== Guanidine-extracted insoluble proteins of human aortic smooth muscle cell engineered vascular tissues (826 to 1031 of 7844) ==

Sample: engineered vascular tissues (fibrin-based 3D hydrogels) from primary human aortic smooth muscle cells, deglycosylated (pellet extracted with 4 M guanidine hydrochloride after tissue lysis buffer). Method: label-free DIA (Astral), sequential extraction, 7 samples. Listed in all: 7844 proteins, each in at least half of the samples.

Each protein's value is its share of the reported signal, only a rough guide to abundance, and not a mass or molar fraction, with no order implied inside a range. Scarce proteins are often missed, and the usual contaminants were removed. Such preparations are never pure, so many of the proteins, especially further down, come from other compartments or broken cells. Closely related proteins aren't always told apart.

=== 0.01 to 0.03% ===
symbol	accession	protein_name	annotated_in
ABCE1	P61221	ATP-binding cassette sub-family E member 1	cytoplasm and mitochondrion
ACADM	P11310	Medium-chain specific acyl-CoA dehydrogenase, mitochondrial	mitochondrion
ACO2	Q99798	Aconitate hydratase, mitochondrial	mitochondrion
ADK	P55263	Adenosine kinase	nucleus and cytoplasm
AKR1C3	P42330	Aldo-keto reductase family 1 member C3	cytoplasm
ALDH1L2	Q3SY69	Mitochondrial 10-formyltetrahydrofolate dehydrogenase	mitochondrion
APMAP	Q9HDC9	Adipocyte plasma membrane-associated protein	membrane
ATP5F1D	P30049	ATP synthase F(1) complex subunit delta, mitochondrial	mitochondrion
ATP5PB	P24539	ATP synthase peripheral stalk subunit b, mitochondrial	mitochondrion
ATP6V1G1	O75348	V-type proton ATPase subunit G 1	apical cell membrane
BCLAF1	Q9NYF8	Bcl-2-associated transcription factor 1	cytoplasm and nucleus
BLVRA	P53004	Biliverdin reductase A	cytoplasm and cytosol
CAPG	P40121	Macrophage-capping protein	nucleus and cytoplasm
CAPNS1	P04632	Calpain small subunit 1	cytoplasm and cell membrane
CMAS	Q8NFW8	N-acylneuraminate cytidylyltransferase	nucleus
CMPK1	P30085	UMP-CMP kinase	nucleus and cytoplasm
COMT	P21964	Catechol O-methyltransferase	cytoplasm and cell membrane
COPE	O14579	Coatomer subunit epsilon	cytoplasm and Golgi
CORO1B	Q9BR76	Coronin-1B	cytoplasm and cytoskeleton
COX5B	P10606	Cytochrome c oxidase subunit 5B, mitochondrial	mitochondrion
CRKL	P46109	Crk-like protein	
CRLF1	O75462	Cytokine receptor-like factor 1	secreted
CRTAP	O75718	Cartilage-associated protein	secreted and extracellular space
CSNK2B	P67868	Casein kinase II subunit beta	nucleus
CTHRC1	Q96CG8	Collagen triple helix repeat-containing protein 1	secreted and extracellular space
DDX18	Q9NVP1	ATP-dependent RNA helicase DDX18	nucleus and nucleolus
DDX23	Q9BUQ8	Probable ATP-dependent RNA helicase DDX23	nucleus and chromosome
DDX46	Q7L014	Probable ATP-dependent RNA helicase DDX46	nucleus and cajal body
DLAT	P10515	Dihydrolipoyllysine-residue acetyltransferase component of pyruvate dehydrogenase complex, mitochondrial	mitochondrion
DNAJA1	P31689	DnaJ homolog subfamily A member 1	membrane and cytoplasm
DNAJC13	O75165	DnaJ homolog subfamily C member 13	early endosome and early endosome membrane
DNM1L	O00429	Dynamin-1-like protein	cytoplasm and cytosol
EHD1	Q9H4M9	EH domain-containing protein 1	recycling endosome membrane and early endosome membrane
EIF3B	P55884	Eukaryotic translation initiation factor 3 subunit B	cytoplasm and stress granule
EIF3E	P60228	Eukaryotic translation initiation factor 3 subunit E	cytoplasm and nucleus
ELOC	Q15369	Elongin-C	nucleus
EPB41L2	O43491	Band 4.1-like protein 2	cytoplasm and cytoskeleton
ETF1	P62495	Eukaryotic peptide chain release factor subunit 1	cytoplasm
FAP	Q12884	Prolyl endopeptidase FAP	cell surface and cell membrane
FARSB	Q9NSD9	Phenylalanine--tRNA ligase beta subunit	cytoplasm
FBLN2	P98095	Fibulin-2	secreted and extracellular space
FKBP11	Q9NYL4	Peptidyl-prolyl cis-trans isomerase FKBP11	membrane
FNDC3B	Q53EP0	Fibronectin type III domain-containing protein 3B	membrane
FTL	P02792	Ferritin light chain	cytoplasmic vesicle and autophagosome
FXR1	P51114	RNA-binding protein FXR1	cytoplasm and cytoplasmic ribonucleoprotein granule
G3BP1	Q13283	Ras GTPase-activating protein-binding protein 1	cytoplasm and cytosol
GART	P22102	Trifunctional purine biosynthetic protein adenosine-3	
GET3	A5PJI5	ATPase GET3	cytoplasm and endoplasmic reticulum
GLRX3	O76003	Glutaredoxin-3	cytoplasm and cytosol
GMPPB	Q9Y5P6	Mannose-1-phosphate guanylyltransferase catalytic subunit beta	cytoplasm
GMPS	P49915	GMP synthase [glutamine-hydrolyzing]	cytoplasm and cytosol
GNAS	Q5JWF2	Guanine nucleotide-binding protein G(s) subunit alpha isoforms XLas	cell membrane and apical cell membrane
GNB4	Q9HAV0	Guanine nucleotide-binding protein subunit beta-4	
GPD2	P43304	Glycerol-3-phosphate dehydrogenase, mitochondrial	mitochondrion
GPX7	Q96SL4	Glutathione peroxidase 7	secreted
GUK1	Q16774	Guanylate kinase	photoreceptor inner segment and cytoplasm
HINT1	P49773	Adenosine 5'-monophosphoramidase HINT1	cytoplasm and nucleus
HM13	Q8TCT9	Signal peptide peptidase	endoplasmic reticulum and membrane
HSD17B12	Q53GQ0	Very-long-chain 3-oxoacyl-CoA reductase	endoplasmic reticulum
ITGAV	P06756	Integrin alpha-V	cell membrane and cell junction
KPNA6	O60684	Importin subunit alpha-7	
KTN1	Q86UP2	Kinectin	endoplasmic reticulum
LAMP1	P11279	Lysosome-associated membrane glycoprotein 1	lysosome and endosome membrane
LAMTOR3	Q9UHA4	Ragulator complex protein LAMTOR3	late endosome membrane
LRPPRC	P42704	Leucine-rich PPR motif-containing protein, mitochondrial	mitochondrion and nucleus
MAPK1	P28482	Mitogen-activated protein kinase 1	cytoplasm and cytoskeleton
MARS1	P56192	Methionine--tRNA ligase, cytoplasmic	cytoplasm and cytosol
MME	P08473	Neprilysin	cell membrane
MOGS	Q13724	Mannosyl-oligosaccharide glucosidase	endoplasmic reticulum
MRPS12	O15235	Small ribosomal subunit protein uS12m	mitochondrion
MT2A	P02795	Metallothionein-2	
NANS	Q9NR45	N-acetylneuraminate-9-phosphate synthase	
NDUFB10	O96000	NADH dehydrogenase [ubiquinone] 1 beta subcomplex subunit 10	mitochondrion
NID1	P14543	Nidogen-1	secreted and extracellular space
NIPSNAP1	Q9BPW8	Protein NipSnap homolog 1	mitochondrion
NOMO2	Q5JPE7	BOS complex subunit NOMO2	endoplasmic reticulum
PDXK	O00764	Pyridoxal kinase	cytoplasm and cytosol
PGAM5	Q96HS1	Serine/threonine-protein phosphatase PGAM5, mitochondrial	mitochondrion
PHF5A	Q7RTV0	PHD finger-like domain-containing protein 5A	nucleus
PRDX4	Q13162	Peroxiredoxin-4	cytoplasm and endoplasmic reticulum
PRKAR2A	P13861	cAMP-dependent protein kinase type II-alpha regulatory subunit	cytoplasm and cell membrane
PRKRA	O75569	Interferon-inducible double-stranded RNA-dependent protein kinase activator A	cytoplasm and perinuclear region
PSMD4	P55036	26S proteasome non-ATPase regulatory subunit 4	
PSMD5	Q16401	26S proteasome non-ATPase regulatory subunit 5	
PSMD8	P48556	26S proteasome non-ATPase regulatory subunit 8	
PSPC1	Q8WXF1	Paraspeckle component 1	nucleus and nucleolus
PTGR1	Q14914	Prostaglandin reductase 1	cytoplasm
QARS1	P47897	Glutamine--tRNA ligase	cytoplasm and cytosol
RAB18	Q0IIG8	Ras-related protein Rab-18	endoplasmic reticulum and Golgi
RAB1A	P62820	Ras-related protein Rab-1A	Golgi and endoplasmic reticulum
RAI14	Q9P0K7	Ankycorbin	cytoplasm and cytoskeleton
RCN2	Q14257	Reticulocalbin-2	endoplasmic reticulum
RDH11	Q8TC12	Retinol dehydrogenase 11	endoplasmic reticulum
RPF2	Q9H7B2	Ribosome production factor 2 homolog	nucleus and nucleolus
RPS27L	Q71UM5	Ribosomal protein eS27-like	
RRAGA	Q3SX43	Ras-related GTP-binding protein A	cytoplasm and nucleus
S100A11	P31949	Protein S100-A11	cytoplasm and nucleus
SBDS	Q9Y3A5	Ribosome maturation protein SBDS	cytoplasm and nucleus
SCP2	P22307	Sterol carrier protein 2	peroxisome and cytoplasm
SDHB	P21912	Succinate dehydrogenase [ubiquinone] iron-sulfur subunit, mitochondrial	mitochondrion
SLC25A11	Q02978	Mitochondrial 2-oxoglutarate/malate carrier protein	mitochondrion
SLC25A12	O75746	Electrogenic aspartate/glutamate antiporter SLC25A12, mitochondrial	mitochondrion
SMC1A	Q14683	Structural maintenance of chromosomes protein 1A	nucleus and chromosome
SMC3	O97594	Structural maintenance of chromosomes protein 3	nucleus and chromosome
SNRPA1	P09661	U2 small nuclear ribonucleoprotein A'	nucleus
SNX6	Q9UNH7	Sorting nexin-6	early endosome and early endosome membrane
SON	P18583	Protein SON	nucleus
SQSTM1	Q13501	Sequestosome-1	cytoplasmic vesicle and autophagosome
SRRM2	Q9UQ35	Serine/arginine repetitive matrix protein 2	nucleus
SRSF6	Q13247	Serine/arginine-rich splicing factor 6	nucleus
SUCLA2	Q9P2R7	Succinate--CoA ligase [ADP-forming] subunit beta, mitochondrial	mitochondrion
SUCLG1	P53597	Succinate--CoA ligase [ADP/GDP-forming] subunit alpha, mitochondrial	mitochondrion
SUMF2	Q8NBJ7	Inactive C-alpha-formylglycine-generating enzyme 2	endoplasmic reticulum
SVIL	O95425	Supervillin	cell membrane and cytoplasm
TBCB	Q99426	Tubulin-folding cofactor B	cytoplasm and cytoskeleton
TMEM43	Q9BTV4	Transmembrane protein 43	endoplasmic reticulum and nucleus
TNS1	Q9HBL0	Tensin-1	cell surface and cell junction
TOP2B	Q02880	DNA topoisomerase 2-beta	nucleus and nucleolus
TOR1AIP1	Q5JTV8	Torsin-1A-interacting protein 1	nucleus
TPM3	P06753	Tropomyosin alpha-3 chain	cytoplasm and cytoskeleton
TPR	P12270	Nucleoprotein TPR	nucleus and nuclear pore complex
TRIM28	Q13263	Transcription intermediary factor 1-beta	nucleus
UBE2L3	P68036	Ubiquitin-conjugating enzyme E2 L3	nucleus and cytoplasm
UQCRFS1	P47985	Cytochrome b-c1 complex subunit Rieske, mitochondrial	mitochondrion
USO1	O60763	General vesicular transport factor p115	cytoplasm and cytosol
VASP	P50552	Vasodilator-stimulated phosphoprotein	cytoplasm and cytoskeleton
XPNPEP1	Q9NQW7	Xaa-Pro aminopeptidase 1	cytoplasm and cytosol
YWHAH	Q04917	14-3-3 protein eta	
ZFR	Q96KR1	Zinc finger RNA-binding protein	nucleus and cytoplasm

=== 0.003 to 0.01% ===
symbol	accession	protein	annotated_in
ABCD3	P28288	ATP-binding cassette sub-family D member 3	peroxisome
ABI3BP	Q7Z7G0	Target of Nesh-SH3	secreted
ACADVL	P49748	Very long-chain specific acyl-CoA dehydrogenase, mitochondrial	mitochondrion
ADAR	P55265	Double-stranded RNA-specific adenosine deaminase	cytoplasm and nucleus
ALDH9A1	P49189	4-trimethylaminobutyraldehyde dehydrogenase	cytoplasm and cytosol
ARL2	P36404	ADP-ribosylation factor-like protein 2	mitochondrion and cytoplasm
BZW1	Q7L1Q6	eIF5-mimic protein 2	
C1QBP	Q07021	Complement component 1 Q subcomponent-binding protein, mitochondrial	mitochondrion and nucleus
COX7A2	P14406	Cytochrome c oxidase subunit 7A2, mitochondrial	mitochondrion
CPT1A	P50416	Carnitine O-palmitoyltransferase 1, liver isoform	mitochondrion
CRYZ	Q08257	Quinone oxidoreductase	cytoplasm
CSDE1	O75534	Cold shock domain-containing protein E1	cytoplasm and stress granule
DAB2	P98082	Disabled homolog 2	cytoplasm and cytoplasmic vesicle
DEK	P35659	Protein DEK	nucleus
DPM1	O60762	Dolichol-phosphate mannosyltransferase subunit 1	endoplasmic reticulum
EBNA1BP2	Q99848	Probable rRNA-processing protein EBP2	nucleus and nucleolus
EFEMP2	O95967	EGF-containing fibulin-like extracellular matrix protein 2	secreted and extracellular space
EFHD2	Q96C19	EF-hand domain-containing protein D2	membrane raft
EIF2AK2	P19525	Interferon-induced, double-stranded RNA-activated protein kinase	cytoplasm and nucleus
EIF3H	O15372	Eukaryotic translation initiation factor 3 subunit H	cytoplasm
EIF3L	Q9Y262	Eukaryotic translation initiation factor 3 subunit L	cytoplasm
ERAP1	Q9NZ08	Endoplasmic reticulum aminopeptidase 1	endoplasmic reticulum
ERP29	P30040	Endoplasmic reticulum resident protein 29	endoplasmic reticulum and melanosome
ESYT1	Q9BSJ8	Extended synaptotagmin-1	endoplasmic reticulum and cell membrane
FBLN1	P23142	Fibulin-1	secreted and extracellular space
GK	P32189	Glycerol kinase	mitochondrion and nucleus
GPX4	P36969	Phospholipid hydroperoxide glutathione peroxidase GPX4	mitochondrion and cytoplasm
GSN	P06396	Gelsolin	cytoplasm and cytoskeleton
GTPBP4	Q9BZE4	GTP-binding protein 4	nucleus and nucleolus
HGF	P14210	Hepatocyte growth factor	
HSPA4L	O95757	Heat shock 70 kDa protein 4L	cytoplasm and nucleus
IDH3B	O43837	Isocitrate dehydrogenase [NAD] subunit beta, mitochondrial	mitochondrion
ITGA5	P08648	Integrin alpha-5	cell membrane and cell junction
LMF2	Q9BU23	Lipase maturation factor 2	endoplasmic reticulum
LRBA	P50851	Lipopolysaccharide-responsive and beige-like anchor protein	cell membrane and endoplasmic reticulum
LRRC47	Q8N1G4	Leucine-rich repeat-containing protein 47	
MACROH2A2	Q9P0M6	Core histone macro-H2A.2	nucleus and chromosome
MTA2	O94776	Metastasis-associated protein MTA2	nucleus
MYL9	P24844	Myosin regulatory light polypeptide 9	cytoplasm and cytoskeleton
NCLN	Q969V3	BOS complex subunit NCLN	endoplasmic reticulum
NDUFB4	O95168	NADH dehydrogenase [ubiquinone] 1 beta subcomplex subunit 4	mitochondrion
NIFK	Q9BYG3	MKI67 FHA domain-interacting nucleolar phosphoprotein	nucleus and nucleolus
NPC1	O15118	NPC intracellular cholesterol transporter 1	late endosome membrane and lysosome
NUMB	P49757	Protein numb homolog	cell membrane and endosome membrane
PABPN1	Q86U42	Polyadenylate-binding protein 2	nucleus and cytoplasm
PGAM1	P18669	Phosphoglycerate mutase 1	
PLA2G4A	P47712	Cytosolic phospholipase A2	cytoplasm and Golgi
POFUT1	Q9H488	GDP-fucose protein O-fucosyltransferase 1	endoplasmic reticulum
PPA2	Q9H2U2	Inorganic pyrophosphatase 2, mitochondrial	mitochondrion
PXDN	Q92626	Peroxidasin homolog	secreted and extracellular space
RAB21	Q17R06	Ras-related protein Rab-21	endoplasmic reticulum and Golgi
RAB5C	P51148	Ras-related protein Rab-5C	cell membrane and early endosome membrane
RAD50	Q92878	DNA repair protein RAD50	nucleus and chromosome
RAP2B	P61225	Ras-related protein Rap-2b	recycling endosome membrane
RCN3	Q96D15	Reticulocalbin-3	endoplasmic reticulum
RIC1	Q4ADV7	Guanine nucleotide exchange factor subunit RIC1	cytoplasm and cytosol
RPS29	P62273	Small ribosomal subunit protein uS14	cytoplasm and cytosol
RRP12	Q5JTH9	RRP12-like protein	nucleus and nucleolus
RTRAF	Q9Y224	RNA transcription, translation and transport factor protein	nucleus and cytoplasm
SEC23IP	Q9Y6Y8	SEC23-interacting protein	cytoplasmic vesicle and copii-coated vesicle membrane
SEC24C	P53992	Protein transport protein Sec24C	cytoplasmic vesicle and copii-coated vesicle membrane
SERBP1	Q8NC51	SERPINE1 mRNA-binding protein 1	cytoplasm and nucleus
SLC12A4	Q9UP95	Solute carrier family 12 member 4	cell membrane
SMARCC2	Q8TAQ2	SWI/SNF complex subunit SMARCC2	nucleus
SNRNP70	P08621	U1 small nuclear ribonucleoprotein 70 kDa	nucleus and nucleoplasm
SNU13	P55769	NHP2-like protein 1	nucleus and nucleolus
SNX2	O60749	Sorting nexin-2	early endosome membrane and cell projection
SRP72	O76094	Signal recognition particle subunit SRP72	cytoplasm and endoplasmic reticulum
SRP9	P49458	Signal recognition particle 9 kDa protein	cytoplasm
SRPRA	P08240	Signal recognition particle receptor subunit alpha	endoplasmic reticulum
TARDBP	Q13148	TAR DNA-binding protein 43	nucleus and cytoplasm
TMED7	Q9Y3B3	Transmembrane emp24 domain-containing protein 7	endoplasmic reticulum and Golgi
TOM1	O60784	Target of Myb1 membrane trafficking protein	cytoplasm and endosome membrane
TRAP1	Q12931	Heat shock protein 75 kDa, mitochondrial	mitochondrion
UAP1	Q16222	UDP-N-acetylhexosamine pyrophosphorylase	cytoplasm and cytosol
UBE2D3	P61077	Ubiquitin-conjugating enzyme E2 D3	cell membrane and endosome membrane
UFL1	O94874	E3 UFM1-protein ligase 1	endoplasmic reticulum and cytoplasm